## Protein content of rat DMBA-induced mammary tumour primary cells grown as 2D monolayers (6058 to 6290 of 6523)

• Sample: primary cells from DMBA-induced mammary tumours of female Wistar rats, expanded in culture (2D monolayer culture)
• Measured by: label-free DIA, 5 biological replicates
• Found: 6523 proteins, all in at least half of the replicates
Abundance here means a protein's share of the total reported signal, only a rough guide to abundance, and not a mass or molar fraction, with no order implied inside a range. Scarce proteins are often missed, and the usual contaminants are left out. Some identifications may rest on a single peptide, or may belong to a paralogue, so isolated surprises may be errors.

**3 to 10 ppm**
• Abcb4/Abcb1 Phosphatidylcholine translocator ABCB4
• Ablim1 Actin-binding LIM protein 1
• Acap3 Arf-GAP with coiled-coil, ANK repeat and PH domain-containing protein
• Adck5 AarF domain containing kinase 5
• Adm Pro-adrenomedullin
• Agap1 ArfGAP with GTPase domain, ankyrin repeat and PH domain 1
• Akp3 Alkaline phosphatase
• Anks3 Ankyrin repeat and SAM domain-containing protein 3
• Ap4e1 AP-4 complex subunit epsilon
• Ap4s1 AP complex subunit sigma
• Ap5b1 AP-5 complex subunit beta-1
• Ap5s1 Adaptor related protein complex 5 subunit sigma 1
• Arhgap21 Rho GTPase activating protein 21
• Armc9 LisH domain-containing protein ARMC9
• Asah2 Neutral ceramidase
• Asb13 Ankyrin repeat and SOCS box-containing 13
• Atp23 Mitochondrial inner membrane protease ATP23
• Atp2b2 Plasma membrane calcium-transporting ATPase 2
• Baz1a Bromodomain adjacent to zinc finger domain, 1A
• Bcam Basal cell adhesion molecule
• Bcl9 BCL9, transcription coactivator
• Bri3 Membrane protein BRI3
• C1qtnf6 Complement C1q tumor necrosis factor-related protein 6
• C9orf72 Guanine nucleotide exchange factor C9orf72 homolog
• Capn7 Calpain 7
• Card6 Caspase recruitment domain family, member 6
• Casc3 Protein CASC3
• Ccdc9b Coiled-coil domain containing 9B
• Cd38 ADP-ribosyl cyclase/cyclic ADP-ribose hydrolase 1
• Cdk19 Cyclin-dependent kinase 19
• Cdkn3 Cyclin-dependent kinase inhibitor 3
• Cdyl Chromodomain Y-like protein
• Cep97 Centrosomal protein 97
• Ckap2l Cytoskeleton associated protein 2-like
• Coil Coilin
• Col18a1 Collagen type XVIII alpha 1 chain
• Cript Cysteine-rich PDZ-binding protein
• Crls1 Cardiolipin synthase (CMP-forming)
• Cry2 Cryptochrome-2
• Dck Deoxycytidine kinase
• Dclk1 Serine/threonine-protein kinase DCLK1
• Dcun1d2 Defective in cullin neddylation 1 domain containing 2
• Ddx31 ATP-dependent RNA helicase
• Dhx37 DEAH-box helicase 37
• Dhx8 RNA helicase
• Dis3l2 DIS3-like exonuclease 2
• Eaf1 ELL associated factor 1
• Eeig1 Family with sequence similarity 102, member A
• Ehmt1 Euchromatic histone lysine methyltransferase 1
• Emg1 EMG1 N1-specific pseudouridine methyltransferase
• Epha2 receptor protein-tyrosine kinase
• Espl1 separase
• Fam117b Family with sequence similarity 117, member B
• Fam118a Family with sequence similarity 118, member A
• Fam118b Protein FAM118B
• Fanci FA complementation group I
• Fars2 Phenylalanine--tRNA ligase, mitochondrial
• Fbxo42 F-box protein 42
• Frmd4a FERM domain containing 4A
• Fsd1 RING-type E3 ubiquitin transferase
• Ganc Glucosidase, alpha
• Gask1b Golgi-associated kinase 1B
• Gcfc2 GC-rich sequence DNA-binding factor 2
• Gga3 ADP-ribosylation factor-binding protein GGA3
• Ggps1 Geranylgeranyl pyrophosphate synthase
• Gmip Gem-interacting protein
• Gpc4 Glypican 4
• Gpn2 GPN-loop GTPase 2
• Gramd1b GRAM domain containing 1B
• Grpel2 GrpE protein homolog
• Gtf2h3 General transcription factor IIH subunit 3
• Hdhd2 Haloacid dehalogenase-like hydrolase domain-containing protein 2
• Hecw2 HECT-type E3 ubiquitin transferase
• Iba57 Iron-sulfur cluster assembly factor IBA57
• Ift52 Intraflagellar transport 52
• Ints1 Integrator complex subunit 1-like
• Ints14 Integrator complex subunit 14
• Ints2 Integrator complex subunit 2
• Kbtbd4 Kelch repeat and BTB domain containing 4
• Kctd15 Potassium channel tetramerization domain containing 15
• Kctd17 Potassium channel tetramerization domain containing 17
• Kdelr2 ER lumen protein-retaining receptor 2
• Klhdc2 Kelch domain-containing protein 2
• Krit1 KRIT1, ankyrin repeat containing
• Lama5 Laminin subunit alpha 5
• Lcmt2 tRNA wybutosine-synthesizing protein 4
• LOC100362724 Uncharacterized protein C3orf38 homolog
• LOC102546572 Zinc finger protein 871
• LOC102551929 Melanoma-associated antigen G1-like
• LOC108349606 60S ribosomal protein L7a
• LOC120093152 Similar to T-cell activation Rho GTPase-activating protein isoform b
• Loxl2 Lysyl oxidase homolog 2
• Lrp10 LDL receptor related protein 10
• Lrrc8e Volume-regulated anion channel subunit LRRC8E
• Lztr1 Leucine-zipper-like transcription regulator 1
• Mak16 Protein MAK16 homolog
• Mast4 non-specific serine/threonine protein kinase
• Mblac2 Metallo-beta-lactamase domain containing 2
• Mcrip2 MAPK regulated co-repressor interacting protein 2
• Med11 Mediator of RNA polymerase II transcription subunit 11
• Med12 Mediator complex subunit 12
• Med14 Mediator of RNA polymerase II transcription subunit 14
• Med15 Mediator of RNA polymerase II transcription subunit 15
• Med17 Mediator of RNA polymerase II transcription subunit 17
• Med28 Mediator of RNA polymerase II transcription subunit 28
• Mfsd8 Major facilitator superfamily domain containing 8
• Mis12 Protein MIS12 homolog
• Mob3b MOB kinase activator 3B
• Mocs1 Molybdenum cofactor synthesis 1
• Mrpl20 Mitochondrial ribosomal protein L20
• Mrps14 Mitochondrial ribosomal protein S14
• Myh14 Myosin heavy chain 14
• Nav3 Neuron navigator 3
• Nckipsd NCK interacting protein with SH3 domain
• Ncoa3 Nuclear receptor coactivator 3
• Nectin1 Nectin cell adhesion molecule 1
• Nfat5 Nuclear factor of activated T-cells 5
• Nfx1 Nuclear transcription factor, X-box binding 1
• Noa1 Nitric oxide associated 1
• Nol7 Nucleolar protein 7
• Nom1 Nucleolar protein with MIF4G domain 1
• Nop53 Ribosome biogenesis protein NOP53
• Nrn1 Neuritin
• Nrp2 Neuropilin-2
• Nsd3 Nuclear receptor binding SET domain protein 3
• Nudt8 Nudix hydrolase 8
• Ogdhl 2-oxoglutarate dehydrogenase-like, mitochondrial
• Pard3 Partitioning defective 3 homolog
• Pard6a Partitioning defective 6 homolog alpha
• Pdss2 All trans-polyprenyl-diphosphate synthase PDSS2
• Pdzd11 PDZ domain containing 11
• Pex1 Peroxisomal ATPase PEX1
• Pex12 Peroxisome assembly protein 12
• Pex6 Peroxisomal ATPase PEX6
• Pheta2 Sesquipedalian
• Phf3 PHD finger protein 3
• Pigo GPI ethanolamine phosphate transferase 3
• Plcb1 1-phosphatidylinositol 4,5-bisphosphate phosphodiesterase beta-1
• Plekhb2 Pleckstrin homology domain containing B2
• Polr2k RNA polymerase II, I and III subunit K
• Polr3a DNA-directed RNA polymerase subunit
• Polr3e RNA polymerase III subunit E
• Polr3f DNA-directed RNA polymerase III subunit RPC6
• Ptgir Prostacyclin receptor
• Pyroxd1 Pyridine nucleotide-disulfide oxidoreductase domain-containing protein 1
• Rangrf RAN guanine nucleotide release factor
• Rbpms RNA-binding protein with multiple splicing
• Rcbtb2 RCC1 and BTB domain-containing protein 2
• Rem1 GTP-binding protein
• Retreg2 Reticulophagy regulator 2
• RGD1309104 Similar to RIKEN cDNA 1700025G04 gene
• RGD1566085 Pyridoxal kinase
• Rlim Ring finger protein, LIM domain interacting
• Rnf135 E3 ubiquitin-protein ligase RNF135
• Robo2 Roundabout guidance receptor 2
• Rpap2 RNA polymerase II subunit B1 CTD phosphatase Rpap2
• Rps6ka5 Ribosomal protein S6 kinase
• Rsad1 Radical S-adenosyl methionine domain-containing protein
• Rsad2 S-adenosylmethionine-dependent nucleotide dehydratase RSAD2
• Scai Protein SCAI
• Selenos Selenoprotein S
• Serping1 Plasma protease C1 inhibitor
• Setd1a SET domain containing 1A, histone lysine methyltransferase
• Setdb1 SET domain bifurcated histone lysine methyltransferase 1
• Sh3bp5 SH3 domain-binding protein 5
• Sirt1 NAD-dependent protein deacetylase sirtuin-1
• Slbp Stem-loop binding protein
• Slc25a26 Solute carrier family 25 member 26
• Slc26a11 Solute carrier family 26 member 11
• Slc36a1 Proton-coupled amino acid transporter 1
• Sp110 Sp110 nuclear body protein
• Spats2l SPATS2-like protein
• Spire1 Spire-type actin nucleation factor 1
• Spout1 SPOUT domain containing methyltransferase 1
• Srgap1 SLIT-ROBO Rho GTPase activating protein 1
• Stbd1 Starch-binding domain-containing protein 1
• Supt7l SPT7 like, STAGA complex subunit gamma
• Susd2 Sushi domain containing 2
• Svbp Small vasohibin-binding protein
• Syne1 Spectrin repeat containing, nuclear envelope 1
• Taf4 TATA-box binding protein associated factor 4
• Taf9b/Taf9 Transcription initiation factor TFIID subunit 9B
• Tbc1d25 TBC1 domain family, member 25
• Tbl3 Transducin beta-like protein 3
• Tgfbr1 TGF-beta receptor type-1
• Thoc3 THO complex 3
• Timeless Protein timeless homolog
• Tmed8 Transmembrane p24 trafficking protein family member 8
• Tmem63b Transmembrane protein 63B
• Tnfrsf22 Tumor necrosis factor receptor superfamily, member 22
• Tnk2 Activated CDC42 kinase 1
• Trafd1 TRAF-type zinc finger domain-containing protein 1
• Trappc14 Trafficking protein particle complex subunit 14
• Trim27 RING-type E3 ubiquitin transferase
• Tspan5 Tetraspanin-5
• Ttc19 Tetratricopeptide repeat protein 19, mitochondrial
• Tut4 RNA uridylyltransferase
• Txndc16 Thioredoxin domain containing 16
• Ubiad1 UbiA prenyltransferase domain-containing protein 1
• Uhrf1 E3 ubiquitin-protein ligase UHRF1
• Usp20 Ubiquitin carboxyl-terminal hydrolase
• Usp22 Ubiquitin carboxyl-terminal hydrolase
• Usp35 ubiquitinyl hydrolase 1
• Utp4 Cirrhosis, autosomal recessive 1A (Human)
• Uvssa UV-stimulated scaffold protein A
• Vipas39 Spermatogenesis-defective protein 39 homolog
• Wbp4 WW domain-binding protein 4
• Wdr90 WD repeat domain 90
• Zeb1 Zinc finger E-box-binding homeobox 1
• Zfyve27 Protrudin
• Zmym3 Zinc finger MYM-type containing 3
• Znf148 Zinc finger protein 148

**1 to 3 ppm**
• Adamtsl4 ADAMTS-like protein 4
• Appbp2 Amyloid protein-binding protein 2
• Arhgap12 Rho GTPase activating protein 12
• Cabin1 Calcineurin-binding protein cabin-1
• Ccdc80 Coiled-coil domain-containing protein 80
• Ccna2 Cyclin-A2
• Cdhr1 Cadherin-related family member 1
• Ifit1bl Interferon-induced protein with tetratricopeptide repeats 1B-like
• Ip6k1 Inositol hexakisphosphate kinase 1
• Layn Layilin
• LOC497940 Similar to RIKEN cDNA 2810408A11
• Nop14 NOP14 nucleolar protein
• Nup42 Nucleoporin like 2
• Nvl Nuclear VCP-like
• Pan2 PAN2-PAN3 deadenylation complex catalytic subunit Pan2
• Sapcd2 Suppressor APC domain containing 2
• Serf1 Small EDRK-rich factor 1
• Slc10a7 Sodium/bile acid cotransporter 7
• Slc26a2 Sulfate transporter
• Snap25 Synaptosomal-associated protein 25
• Tlk2 Tousled-like kinase 2